P0437H03.132 (Citrate synthase), Oryza sativa

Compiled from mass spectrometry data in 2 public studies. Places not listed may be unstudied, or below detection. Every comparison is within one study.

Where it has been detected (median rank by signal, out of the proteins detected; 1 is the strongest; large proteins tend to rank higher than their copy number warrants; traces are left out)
• seedling  #370 of 4200 (1 study)
• seed  #490 of 6000 (1 study)

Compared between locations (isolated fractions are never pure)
• seed vs leaf [Oryza sativa]: 1.7× lower (n=3)